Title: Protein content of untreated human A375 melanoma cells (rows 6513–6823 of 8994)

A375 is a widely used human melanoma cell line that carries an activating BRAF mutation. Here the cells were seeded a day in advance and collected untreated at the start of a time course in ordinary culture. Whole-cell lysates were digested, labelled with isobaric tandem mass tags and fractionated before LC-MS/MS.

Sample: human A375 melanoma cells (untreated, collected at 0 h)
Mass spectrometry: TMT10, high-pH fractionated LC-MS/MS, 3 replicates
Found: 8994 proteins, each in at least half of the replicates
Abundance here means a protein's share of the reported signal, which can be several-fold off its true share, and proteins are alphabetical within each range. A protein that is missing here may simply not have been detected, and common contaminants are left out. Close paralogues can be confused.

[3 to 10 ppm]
ABHD13 (Protein ABHD13); ABHD17C (Alpha/beta hydrolase domain-containing protein 17C); ACD (Adrenocortical dysplasia protein homolog); ACVR1 (Activin receptor type-1); ADNP2 (Activity-dependent neuroprotector homeobox protein 2); AGAP2 (Arf-GAP with GTPase, ANK repeat and PH domain-containing protein 2); AGTRAP (Type-1 angiotensin II receptor-associated protein); AKIRIN2 (Akirin-2); ALKBH6 (Probable RNA/DNA demethylase ALKBH6); ALS2 (Alsin); ANTKMT (Adenine nucleotide translocase lysine N-methyltransferase); ANTXR2 (Anthrax toxin receptor 2); AP1S3 (AP-1 complex subunit sigma-3); ARV1 (Protein ARV1); ASNSD1; ASXL1 (Polycomb group protein ASXL1); B3GALT6 (Beta-1,3-galactosyltransferase 6); B4GALT7 (Beta-1,4-galactosyltransferase 7); BACH1 (Transcription regulator protein BACH1); BAD (Bcl2-associated agonist of cell death); BCL9 (B-cell CLL/lymphoma 9 protein).
BORCS6 (BLOC-1-related complex subunit 6); BRWD1 (Bromodomain and WD repeat-containing protein 1); C1orf52 (UPF0690 protein C1orf52); C2CD2L (Phospholipid transfer protein C2CD2L); C9orf72 (Guanine nucleotide exchange factor C9orf72); CABLES1 (CDK5 and ABL1 enzyme substrate 1); CACNA2D1 (Voltage-dependent calcium channel subunit alpha-2/delta-1); CARMIL2 (Capping protein, Arp2/3 and myosin-I linker protein 2); CCDC102A (Coiled-coil domain-containing protein 102A); CCDC88C (Protein Daple); CD96 (T-cell surface protein tactile); CDC6 (Cell division control protein 6 homolog); CDT1 (DNA replication factor Cdt1); CEP120 (Centrosomal protein of 120 kDa); CEP128 (Centrosomal protein of 128 kDa); CEP76 (Centrosomal protein of 76 kDa); CHMP4A (Charged multivesicular body protein 4a); CHST6 (Carbohydrate sulfotransferase 6); CIAO2A (Cytosolic iron-sulfur assembly component 2A); CNST (Consortin); COL18A1 (Collagen alpha-1(XVIII) chain).
COL1A1 (Collagen alpha-1(I) chain); COL1A2 (Collagen alpha-2(I) chain); COL5A1 (Collagen alpha-1(V) chain); COP1 (E3 ubiquitin-protein ligase COP1); COPRS (Coordinator of PRMT5 and differentiation stimulator); CUEDC1 (CUE domain-containing protein 1); CYP26B1 (Cytochrome P450 26B1); DCAF15 (DDB1- and CUL4-associated factor 15); DCAF16 (DDB1- and CUL4-associated factor 16); DDX3Y (ATP-dependent RNA helicase DDX3Y); DENND5B (DENN domain-containing protein 5B); DHDDS (Dehydrodolichyl diphosphate synthase complex subunit DHDDS); DNAJC25 (DnaJ homolog subfamily C member 25); DNAL1 (Dynein axonemal light chain 1); DNLZ (DNL-type zinc finger protein); DNMT3B (DNA (cytosine-5)-methyltransferase 3B); DOCK11 (Dedicator of cytokinesis protein 11); DOT1L (Histone-lysine N-methyltransferase, H3 lysine-79 specific); DYNC2LI1 (Cytoplasmic dynein 2 light intermediate chain 1); ELMO3 (Engulfment and cell motility protein 3); ELOVL4 (Very long chain fatty acid elongase 4).
EMB (Embigin); EMC6 (ER membrane protein complex subunit 6); ENDOG (Endonuclease G, mitochondrial); ESRRA (Steroid hormone receptor ERR1); ETS1 (Protein C-ets-1); EXD2 (Exonuclease 3'-5' domain-containing protein 2); F10 (Coagulation factor X); FABP7 (Fatty acid-binding protein, brain); FADS3 (Fatty acid desaturase 3); FAM133B (Protein FAM133B); FAM234B (Protein FAM234B); FBXL17 (F-box/LRR-repeat protein 17); FBXO4 (F-box only protein 4); FGF2 (Fibroblast growth factor 2); FHIP1B (FHF complex subunit HOOK-interacting protein 1B); FKRP (Ribitol 5-phosphate transferase FKRP); FOSB (Protein FosB); FOXC1 (Forkhead box protein C1); FOXO3 (Forkhead box protein O3); GALNT6 (Polypeptide N-acetylgalactosaminyltransferase 6); GID4 (Glucose-induced degradation protein 4 homolog).
GPBP1L1 (Vasculin-like protein 1); GPR89A/GPR89B (Golgi pH regulator A); GRAMD1A (Protein Aster-A); GRAMD1B (Protein Aster-B); GRB10 (Growth factor receptor-bound protein 10); GRK6 (G protein-coupled receptor kinase 6); GSKIP (GSK3B-interacting protein); GTF3C6 (General transcription factor 3C polypeptide 6); HASPIN (Serine/threonine-protein kinase haspin); HMGXB3 (HMG domain-containing protein 3); HNMT (Histamine N-methyltransferase); HOXC10 (Homeobox protein Hox-C10); HROB (Homologous recombination OB-fold protein); HSD17B3 (17-beta-hydroxysteroid dehydrogenase type 3); HSPBAP1 (HSPB1-associated protein 1); HYCC1 (Hyccin); ICMT (Protein-S-isoprenylcysteine O-methyltransferase); IFT57 (Intraflagellar transport protein 57 homolog); IGLL5/IGLC1 (Immunoglobulin lambda-like polypeptide 5); INO80B (INO80 complex subunit B); IQCJ-SCHIP1.
IRF2 (Interferon regulatory factor 2); IRS1 (Insulin receptor substrate 1); JAG1 (Protein jagged-1); KANSL2 (KAT8 regulatory NSL complex subunit 2); KCNAB2 (Voltage-gated potassium channel subunit beta-2); KDM4B (Lysine-specific demethylase 4B); KIAA0930 (Uncharacterized protein KIAA0930); KLF16 (Krueppel-like factor 16); KLF5 (Krueppel-like factor 5); KMT5A (N-lysine methyltransferase KMT5A); LARGE2 (Xylosyl- and glucuronyltransferase LARGE2); LGMN (Legumain); LIN54 (Protein lin-54 homolog); LRRC14 (Leucine-rich repeat-containing protein 14); LRRC49 (Leucine-rich repeat-containing protein 49); LSM1 (U6 snRNA-associated Sm-like protein LSm1); LYSMD1 (LysM and putative peptidoglycan-binding domain-containing protein 1); MAD2L2 (Mitotic spindle assembly checkpoint protein MAD2B); MAML2 (Mastermind-like protein 2); MASP1 (Mannan-binding lectin serine protease 1); MBTPS1 (Membrane-bound transcription factor site-1 protease).
MED7 (Mediator of RNA polymerase II transcription subunit 7); METTL17 (Ribosome assembly protein METTL17, mitochondrial); MGAT5 (Alpha-1,6-mannosylglycoprotein 6-beta-N-acetylglucosaminyltransferase A); MGLL (Monoglyceride lipase); MGRN1 (E3 ubiquitin-protein ligase MGRN1); MIER3 (Mesoderm induction early response protein 3); MMADHC (Cobalamin trafficking protein CblD); MMP2 (72 kDa type IV collagenase); MOB3A (MOB kinase activator 3A); MON1A (Vacuolar fusion protein MON1 homolog A); MON1B (Vacuolar fusion protein MON1 homolog B); MPP1 (55 kDa erythrocyte membrane protein); MRPL54 (Large ribosomal subunit protein mL54); MSRB3 (Methionine-R-sulfoxide reductase B3); MT-ND4 (NADH-ubiquinone oxidoreductase chain 4); MT-ND5 (NADH-ubiquinone oxidoreductase chain 5); MTF1 (Metal regulatory transcription factor 1); MYADM (Myeloid-associated differentiation marker); N4BP2 (NEDD4-binding protein 2); NADSYN1 (Glutamine-dependent NAD(+) synthetase); NAT1 (Arylamine N-acetyltransferase 1).
NDUFA1 (NADH dehydrogenase [ubiquinone] 1 alpha subcomplex subunit 1); NDUFB8 (NADH dehydrogenase [ubiquinone] 1 beta subcomplex subunit 8, mitochondrial); NEBL (Nebulette); NECTIN3 (Nectin-3); NEIL3 (Endonuclease 8-like 3); NEMP1 (Nuclear envelope integral membrane protein 1); NLRX1 (NLR family member X1); NME3 (Nucleoside diphosphate kinase 3); NME6 (Nucleoside diphosphate kinase 6); NMNAT1 (Nicotinamide/nicotinic acid mononucleotide adenylyltransferase 1); NPEPL1 (Probable aminopeptidase NPEPL1); NR1D2 (Nuclear receptor subfamily 1 group D member 2); NR4A1 (Nuclear receptor subfamily 4immunitygroup A member 1); NRM (Nurim); NUBPL (Iron-sulfur cluster transfer protein NUBPL); NUS1 (Dehydrodolichyl diphosphate synthase complex subunit NUS1); OAF (Out at first protein homolog); OIP5 (Protein Mis18-beta); OPA3 (Optic atrophy 3 protein); OTUB2 (Ubiquitin thioesterase OTUB2); PABIR1 (PPP2R1A-PPP2R2A-interacting phosphatase regulator 1).
PATJ (InaD-like protein); PCNX3 (Pecanex-like protein 3); PDE4B (3',5'-cyclic-AMP phosphodiesterase 4B); PDK2 ([Pyruvate dehydrogenase (acetyl-transferring)] kinase isozyme 2, mitochondrial); PEX16 (Peroxisomal membrane protein PEX16); PGM2L1 (Glucose 1,6-bisphosphate synthase); PHC3 (Polyhomeotic-like protein 3); PIGA (Phosphatidylinositol N-acetylglucosaminyltransferase subunit A); PIP4P2 (Type 2 phosphatidylinositol 4,5-bisphosphate 4-phosphatase); PITPNM1 (Membrane-associated phosphatidylinositol transfer protein 1); PKP4 (Plakophilin-4); PLA2G15 (Lysosomal phospholipase A and acyltransferase); PLEK2 (Pleckstrin-2); PLEKHG3 (Pleckstrin homology domain-containing family G member 3); PLP1 (Myelin proteolipid protein); PMM1 (Phosphomannomutase 1); PNPLA2 (Patatin-like phospholipase domain-containing protein 2); PNPLA8 (Calcium-independent phospholipase A2-gamma); POLE4 (DNA polymerase epsilon subunit 4); POLK (DNA polymerase kappa); POM121C (Nuclear envelope pore membrane protein POM 121C).
PPP2CB (Serine/threonine-protein phosphatase 2A catalytic subunit beta isoform); PPP2R3C (Serine/threonine-protein phosphatase 2A regulatory subunit B'' subunit gamma); PRDM15 (PR domain zinc finger protein 15); PRELID1 (PRELI domain-containing protein 1, mitochondrial); PRKCZ (Protein kinase C zeta type); PRKD3 (Serine/threonine-protein kinase D3); PROSER1 (Proline and serine-rich protein 1); PSMC3IP (Homologous-pairing protein 2 homolog); PSMG4 (Proteasome assembly chaperone 4); PTPN13 (Tyrosine-protein phosphatase non-receptor type 13); PTPRS (Receptor-type tyrosine-protein phosphatase S); PTTG1/PTTG2/PTTG3P (Securin); PXDN (Peroxidasin homolog); PXYLP1 (2-phosphoxylose phosphatase 1); PYGO2 (Pygopus homolog 2); QSOX1 (Sulfhydryl oxidase 1); RAB11FIP2 (Rab11 family-interacting protein 2); RAB25 (Ras-related protein Rab-25); RAB28 (Ras-related protein Rab-28); RAB39A (Ras-related protein Rab-39A); RAB39B (Ras-related protein Rab-39B).
RAB3D (Ras-related protein Rab-3D); RAP2A (Ras-related protein Rap-2a); RBBP8 (DNA endonuclease RBBP8); RBM18 (Probable RNA-binding protein 18); RBM23 (Probable RNA-binding protein 23); RERE (Arginine-glutamic acid dipeptide repeats protein); REXO1 (RNA exonuclease 1 homolog); RFXANK (DNA-binding protein RFXANK); RGP1 (RAB6A-GEF complex partner protein 2); RHBDF1 (Inactive rhomboid protein 1); RHOB (Rho-related GTP-binding protein RhoB); RNF13 (E3 ubiquitin-protein ligase RNF13); RNF149 (E3 ubiquitin-protein ligase RNF149); ROGDI (Protein rogdi homolog); RXRA (Retinoic acid receptor RXR-alpha); S100A14 (Protein S100-A14); SAPCD2 (Suppressor APC domain-containing protein 2); SAV1 (Protein salvador homolog 1); SDHAF3 (Succinate dehydrogenase assembly factor 3, mitochondrial); SEMA3A (Semaphorin-3A); SEMA7A (Semaphorin-7A).
SENP5 (Sentrin-specific protease 5); SENP8 (Sentrin-specific protease 8); SESTD1 (SEC14 domain and spectrin repeat-containing protein 1); SEZ6L2 (Seizure 6-like protein 2); SGTB (Small glutamine-rich tetratricopeptide repeat-containing protein beta); SHROOM4 (Protein Shroom4); SIX1 (Homeobox protein SIX1); SLC20A2 (Sodium-dependent phosphate transporter 2); SLC23A2 (Solute carrier family 23 member 2); SLC25A46 (Mitochondrial outer membrane protein SLC25A46); SLC37A4 (Glucose-6-phosphate exchanger SLC37A4); SNX13 (Sorting nexin-13); SNX14 (Sorting nexin-14); SPATA20 (Spermatogenesis-associated protein 20); SPOP (Speckle-type POZ protein); SQLE (Squalene monooxygenase); SSH3 (Protein phosphatase Slingshot homolog 3); STARD3 (StAR-related lipid transfer protein 3); STK17A (Serine/threonine-protein kinase 17A); STRA6 (Receptor for retinol uptake STRA6); TAF3 (Transcription initiation factor TFIID subunit 3).
TCEANC2 (Transcription elongation factor A N-terminal and central domain-containing protein 2); TCF7L1 (Transcription factor 7-like 1); TCHP (Trichoplein keratin filament-binding protein); TCTN3 (Tectonic-3); TDP2 (Tyrosyl-DNA phosphodiesterase 2); TEPSIN (AP-4 complex accessory subunit Tepsin); TESC (Calcineurin B homologous protein 3); TFPT (TCF3 fusion partner); TIMM8A (Mitochondrial import inner membrane translocase subunit Tim8 A); TMCO3 (Transmembrane and coiled-coil domain-containing protein 3); TMEM135 (Transmembrane protein 135); TMEM186 (Transmembrane protein 186); TMEM223 (Transmembrane protein 223); TMEM237 (Transmembrane protein 237); TMEM68 (DGAT1/2-independent enzyme synthesizing storage lipids); TMUB1 (Transmembrane and ubiquitin-like domain-containing protein 1); TNFRSF12A (Tumor necrosis factor receptor superfamily member 12A); TOM1 (Target of Myb1 membrane trafficking protein); TOM1L1 (TOM1-like protein 1); TPRG1L (Tumor protein p63-regulated gene 1-like protein); TRAF5 (TNF receptor-associated factor 5).
TRAPPC2B/TRAPPC2 (Trafficking protein particle complex subunit 2B); TRIM23 (E3 ubiquitin-protein ligase TRIM23); TRIM36 (E3 ubiquitin-protein ligase TRIM36); TRIM37 (E3 ubiquitin-protein ligase TRIM37); TRNAU1AP (tRNA selenocysteine 1-associated protein 1); TSC22D4 (TSC22 domain family protein 4); TTC8 (Tetratricopeptide repeat protein 8); TTL (Tubulin--tyrosine ligase); TULP3 (Tubby-related protein 3); TUSC2 (Tumor suppressor candidate 2); TWSG1 (Twisted gastrulation protein homolog 1); TYSND1 (Peroxisomal leader peptide-processing protease); UBN2 (Ubinuclein-2); ULK3 (Serine/threonine-protein kinase ULK3); UNC93B1 (Protein unc-93 homolog B1); UPRT (Uracil phosphoribosyltransferase homolog); USP42 (Ubiquitin carboxyl-terminal hydrolase 42); USP54 (Ubiquitin carboxyl-terminal hydrolase 54); USP6NL (USP6 N-terminal-like protein); UVSSA (UV-stimulated scaffold protein A); WDR37 (WD repeat-containing protein 37).
WEE1 (Wee1-like protein kinase); YAE1 (Protein YAE1 homolog); YIF1A (Protein YIF1A); YJU2B (Probable splicing factor YJU2B); YOD1 (Ubiquitin thioesterase OTU1); ZBED1 (E3 SUMO-protein ligase ZBED1); ZBTB33 (Transcriptional regulator Kaiso); ZBTB40 (Zinc finger and BTB domain-containing protein 40); ZCCHC7 (Zinc finger CCHC domain-containing protein 7); ZDHHC6 (Palmitoyltransferase ZDHHC6); ZFHX4 (Zinc finger homeobox protein 4); ZFP64 (Zinc finger protein 64); ZNF121 (Zinc finger protein 121); ZNF608 (Zinc finger protein 608); ZNF629 (Zinc finger protein 629); ZNF654 (Zinc finger protein 654); ZNF865 (Zinc finger protein 865).